**RCL1 (RNA 3'-terminal phosphate cyclase-like protein) in Homo sapiens (entries 1 to 200 of 601)**

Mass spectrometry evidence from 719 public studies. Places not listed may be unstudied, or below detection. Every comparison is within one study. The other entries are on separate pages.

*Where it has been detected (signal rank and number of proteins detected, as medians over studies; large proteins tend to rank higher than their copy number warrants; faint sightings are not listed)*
H460 cells	#890 of 6500 (1 study)
Flp-In T-REx 293 cells	#1100 of 8300 (1 study)
293T cells (Homo sapiens with Severe acute respiratory syndrome coronavirus 2)	#1300 of 7600 (1 study)
PSN1 cells	#1400 of 8900 (1 study)
D283 Med cells	#1600 of 9600 (1 study)
SNU-C5 cells (Homo sapiens with Escherichia coli)	#1600 of 9100 (1 study)
KM12 cells	#1500 of 6700 (1 study)
SeAx cells	#1100 of 3500 (1 study)
MEG-01 cells	#1600 of 7300 (2 studies, 1200 to 1900)
BE(2)-C cells	#1400 of 5400 (2 studies, 820 to 1900)
SNU-C5 cells	#1700 of 8000 (1 study)
SK-BR-3 cells	#1400 of 5600 (1 study)
liver microtissues	#690 of 1300 (1 study)
fibroblasts (Homo sapiens with Human betaherpesvirus 5)	#1600 of 6900 (1 study)
N/TERT-1 keratinocytes	#1600 of 6900 (1 study)
HMC3 cells	#1800 of 8100 (2 studies, 1800 to 1900)
293T cells	#1500 of 5400 (2 studies, 1200 to 1800)
MCF10A cells	#1700 of 6800 (6 studies, 1200 to 3200)
EGI-1 cells	#1600 of 5800 (1 study)
KYSE-270 cells	#1900 of 8300 (1 study)
RKO cells	#1600 of 5600 (8 studies, middle half 1500 to 2200)
H1299 cells	#1600 of 5900 (2 studies, 1200 to 2100)
embryonic stem cells	#1800 of 7100 (6 studies, 920 to 3200)
induced pluripotent stem cells	#1800 of 7300 (17 studies, middle half 1500 to 2300)
NCI-H660 cells	#2100 of 9500 (1 study)
T-REx-293 cells	#1800 of 7100 (2 studies, 1700 to 1900)
ES-2 cells	#1500 of 4800 (1 study)
A2780 cells	#1900 of 7300 (3 studies, 1500 to 2200)
A549 cells (Homo sapiens with Human adenovirus C serotype 5)	#1600 of 5600 (1 study)
RC-K8 cells	#1900 of 7800 (1 study)
H441 cells	#1900 of 7600 (3 studies, 730 to 2500)
T-ALL cells	#1500 of 4800 (2 studies, 1400 to 1700)
NIH:OVCAR-3 cells	#1600 of 4900 (1 study)
Merkel cell carcinoma xenograft tumor (Homo sapiens with Mus musculus)	#2400 of 11000 (1 study)
neuroblastoma cells	#1200 of 2700 (2 studies, 930 to 1400)
LUHMES cells	#1600 of 4700 (2 studies, 1200 to 1900)
SK-N-BE(2) cells	#1700 of 5600 (1 study)
SU.86.86 cells	#2000 of 7900 (1 study)
LNCaP cells	#1800 of 6100 (6 studies, 1500 to 2500)
colon cancer cells	#1800 of 6100 (1 study)
HAP1 cells	#2000 of 7000 (12 studies, middle half 1700 to 2200)
A549 cells (Homo sapiens with Simian adenovirus Y25 with Severe acute respiratory syndrome coronavirus 2)	#1900 of 6400 (1 study)
trophectoderm-like cells	#2200 of 8600 (1 study)
OV231 cells	#2000 of 7200 (1 study)
K562 cells	#1900 of 6200 (18 studies, middle half 1500 to 2200)
CD4+ T cells	#2100 of 7700 (2 studies, 560 to 3600)
HEK293 Flp-In cells	#2200 of 8400 (1 study)
Huh7 cells (Homo sapiens with Severe acute respiratory syndrome coronavirus 2)	#1800 of 5900 (2 studies, 1400 to 2300)
HCT116 cells	#1800 of 5600 (30 studies, middle half 1500 to 1900)
JJN-3 cells	#2200 of 8400 (1 study)
OVCAR-3 cells	#2200 of 8700 (2 studies, 1900 to 2600)
SK-N-BE(2) cells (Homo sapiens with Human alphaherpesvirus 3)	#1800 of 5600 (1 study)
IGROV1 cells	#1700 of 5200 (1 study)
LS180 cells	#2500 of 11000 (1 study)
proximal tubular epithelial cells	#2000 of 6400 (1 study)
prostate cancer cells	#2200 of 8400 (2 studies, 1900 to 2600)
pancreatic cancer cells	#1900 of 6300 (3 studies, 1200 to 2000)
iPSC-derived endothelial cells	#2000 of 6700 (1 study)
A375R cells	#1900 of 5600 (1 study)
intrahepatic cholangiocarcinoma cell lines	#1300 of 2700 (1 study)
HSC-6 cells	#1400 of 3200 (1 study)
TEX cells	#2000 of 6800 (1 study)
CD4+ CAR-T cells	#1800 of 5100 (1 study)
CD3+ T cells	#1400 of 3100 (1 study)
Hs 578T cells	#1900 of 5600 (2 studies, 1400 to 2300)
SK-N-BE(2)-C cells	#1700 of 4700 (1 study)
Calu-3 cells	#2200 of 7400 (2 studies, 1400 to 2900)
A549 cells (Homo sapiens with Influenza A virus)	#2100 of 7100 (4 studies, 1900 to 2300)
HT-1080 cells	#1800 of 5000 (5 studies, 1500 to 2200)
SUM159PT cells	#1900 of 5600 (5 studies, 1600 to 3200)
HL-60 cells	#1900 of 5500 (4 studies, 1200 to 2700)
HEK293T cells	#1900 of 5600 (32 studies, middle half 1600 to 2500)
DU145 cells	#2000 of 6200 (2 studies, 1900 to 2100)
A431 cells	#2300 of 7900 (3 studies, 1700 to 3200)
hESC-derived organoids	#2200 of 7200 (1 study)
A549 cells	#2100 of 6500 (21 studies, middle half 2000 to 2700)
SK-MEL-2 cells	#2100 of 6600 (1 study)
HBLAK cells	#1300 of 2400 (1 study)
VM-Cub-1 cells	#1300 of 2400 (1 study)
HEK293 cells	#2100 of 6200 (40 studies, middle half 1500 to 2400)
brain endothelial cells	#2400 of 8500 (1 study)
PEO1 cells	#2100 of 6300 (1 study)
MD55A3 cells	#2300 of 7700 (1 study)
HEL cells	#2000 of 5500 (1 study)
IMR-90 cells	#2300 of 7500 (1 study)
MOLM-13 cells	#2000 of 5800 (3 studies, 1500 to 3500)
LP-1 cells	#2400 of 8100 (1 study)
SW1463 cells	#2500 of 8600 (1 study)
1411H cells	#1200 of 2100 (1 study)
KM12SM cells	#2200 of 6700 (1 study)
Burkitt lymphoma tumor	#1900 of 4900 (1 study)
MCF-7 cells	#2200 of 6700 (16 studies, middle half 1500 to 2600)
CD8+ CAR-T cells	#2200 of 6400 (1 study)
SK-MEL-28 cells	#2300 of 7000 (2 studies, 2000 to 2600)
EA.hy926 cells	#2400 of 7900 (2 studies, 1700 to 3200)
cervical squamous cell carcinoma cells	#2200 of 6300 (1 study)
MDA-MB-231-LM2 cells	#2100 of 5600 (1 study)
SK-MEL-239 cells	#1900 of 4700 (1 study)
Caco-2 cells	#2300 of 6800 (3 studies, 1600 to 3800)
SW620 cells	#2200 of 6500 (5 studies, 1700 to 2500)
ARPE-19 cells	#2500 of 8300 (1 study)
A375 cells	#2200 of 6100 (11 studies, middle half 1700 to 2600)
neural stem cells	#2600 of 8400 (2 studies, 2500 to 2600)
1321N1 cells	#2900 of 11000 (1 study)
OVSAHO cells	#2000 of 5000 (1 study)
SH-SY5Y cells	#2400 of 7500 (12 studies, middle half 2000 to 2600)
LPS141 cells	#2300 of 6600 (1 study)
NCI-H929 cells	#2600 of 8500 (1 study)
NCI-H1568 cells	#2400 of 7200 (1 study)
WM239A cells	#2400 of 7200 (1 study)
HMy2.C1R cells	#2500 of 7700 (1 study)
T cells	#1800 of 3900 (2 studies, 1700 to 1900)
HepG2 cells	#2300 of 6400 (18 studies, middle half 2000 to 2800)
acute myeloid leukemia cells	#1900 of 4300 (1 study)
iPSC-derived neurons	#2400 of 6900 (5 studies, 1400 to 4300)
Huh7 cells (Homo sapiens with MERS coronavirus)	#2400 of 6900 (1 study)
kidney endothelial cells	#2700 of 8500 (1 study)
iPSC-derived astrocytes	#2400 of 6800 (3 studies, 2300 to 4500)
aortic endothelial cells	#2700 of 8600 (1 study)
C1R cells	#1400 of 2200 (1 study)
pancreatic islets	#2000 of 4700 (1 study)
SCC-25 cells	#1700 of 3300 (1 study)
T2 cells	#2000 of 4700 (1 study)
iPSC-derived cardiomyocyte differentiation culture	#2000 of 4400 (1 study)
CuFi-5 cells	#1800 of 3700 (1 study)
SW480 cells	#2500 of 6700 (8 studies, middle half 2100 to 2700)
MIA PaCa-2 cells	#2300 of 6100 (7 studies, 1700 to 3000)
MDA-MB-468 cells	#2500 of 6700 (3 studies, 1800 to 3100)
lung endothelial cells	#2800 of 8500 (1 study)
pluripotent stem cells	#2300 of 5600 (1 study)
U2OS cells	#2100 of 5000 (19 studies, middle half 1600 to 2400)
ERα-CALUX cells	#2100 of 4700 (1 study)
NB1 cells	#2800 of 8300 (2 studies, 2700 to 2900)
JHOC-5 cells	#2500 of 6900 (2 studies)
mammary xenograft tumor (Homo sapiens with Mus musculus)	#2700 of 8100 (1 study)
iPSC-derived cardiac cells	#2500 of 6800 (1 study)
fibroblasts	#2600 of 7000 (4 studies, 1500 to 3100)
Huh7 cells	#2600 of 7400 (9 studies, middle half 2100 to 2900)
22Rv1 cells	#2300 of 5600 (6 studies, 1300 to 3300)
U-937 cells	#2300 of 5800 (5 studies, 2000 to 3500)
Flp-In 293 cells	#2700 of 7700 (1 study)
MDA-MB-435 cells	#1400 of 2000 (1 study)
BLM cells	#2700 of 7700 (1 study)
SW1990 cells	#2600 of 7000 (1 study)
Jurkat cells	#2500 of 6500 (11 studies, middle half 2100 to 2900)
451Lu cells	#2000 of 4000 (1 study)
SW1710 cells	#1600 of 2500 (1 study)
RD cells	#2800 of 7700 (2 studies, 2500 to 3000)
TIG-3 cells	#2600 of 6700 (1 study)
cultured cancer cells	#2900 of 8300 (1 study)
NCH82 cells	#1600 of 2600 (1 study)
UM-UC-3 cells	#2000 of 4100 (2 studies, 1800 to 2200)
SK-MEL-147 cells	#2800 of 8000 (1 study)
HT-29 cells	#2700 of 7100 (6 studies, 2000 to 4100)
PC-3 cells	#2600 of 6600 (8 studies, middle half 2100 to 2900)
soleus muscle	#2400 of 5800 (1 study)
CaOV3 cells	#2300 of 5000 (1 study)
U1 cells (Homo sapiens with Human immunodeficiency virus 1)	#2600 of 6400 (1 study)
THP-1 macrophages (Homo sapiens with Vaccinia virus)	#2700 of 7200 (1 study)
A431/CCKBR cells	#1900 of 3500 (1 study)
A549-hACE2 cells	#2600 of 6700 (1 study)
U-87 MG cells	#2900 of 7900 (2 studies)
LS174T cells	#2200 of 4700 (2 studies, 2100 to 2300)
JeKo-1 cells	#2400 of 5500 (1 study)
RH36 cells	#2100 of 4300 (1 study)
HEL92.1.7 cells	#2500 of 5800 (1 study)
CD4+CCR6+ T cells	#2300 of 5000 (1 study)
A549-hACE2 cells (Homo sapiens with Severe acute respiratory syndrome coronavirus 2)	#2700 of 6700 (1 study)
AML cells	#2500 of 5800 (4 studies, 2300 to 2800)
keratinocytes	#2100 of 4000 (3 studies, 2000 to 2700)
OCI-Ly1 cells	#2900 of 7900 (1 study)
endothelial colony forming cells	#3000 of 8300 (1 study)
THP-1 cells	#2500 of 6000 (11 studies, middle half 2200 to 3000)
gastric cancer cell lines	#2800 of 7500 (1 study)
cancer cell lines	#2700 of 6900 (2 studies, 2700 to 2800)
patient-derived tumoroids	#2700 of 6600 (1 study)
naive T cells	#2400 of 5400 (1 study)
Calu-3 cells (Homo sapiens with Severe acute respiratory syndrome coronavirus 2)	#2800 of 7400 (4 studies, 1600 to 3600)
low-grade serous ovarian cancer cells	#1900 of 3400 (1 study)
SW48 cells	#1900 of 3400 (1 study)
peripheral blood leukemia cells	#2500 of 5600 (3 studies, 2400 to 2700)
mobilized peripheral blood CD34+ cells	#3000 of 8300 (1 study)
A673 cells	#2600 of 5900 (2 studies, 1900 to 3200)
imBMEP-A cells	#2000 of 3500 (1 study)
Caco-2 cells (Homo sapiens with Severe acute respiratory syndrome coronavirus 2)	#2400 of 5100 (4 studies, 1900 to 3300)
peripheral blood AML blasts	#2500 of 5500 (1 study)
NCI-H23 cells	#2600 of 6100 (2 studies, 2200 to 3100)
neural progenitor cells	#2900 of 7300 (3 studies, 2200 to 3200)
RCC4 cells	#2700 of 6300 (1 study)
NALM-6 cells	#3000 of 8100 (1 study)
astrocytes	#2500 of 5600 (1 study)
OPM-2 cells	#3100 of 8100 (1 study)
MelJuSo cells	#2400 of 5000 (2 studies, 1800 to 3000)
astrocytes (Homo sapiens with Human immunodeficiency virus 1 with Severe acute respiratory syndrome coronavirus 2)	#2500 of 5600 (1 study)
SF188 cells	#1800 of 2800 (1 study)
SNU-423 cells	#2800 of 6600 (1 study)
GP2d cells	#2700 of 6200 (1 study)
HUVEC	#3000 of 7500 (4 studies, 2100 to 3200)
NCI-H292 cells	#2600 of 6000 (1 study)
tumor pericytes	#2600 of 5600 (1 study)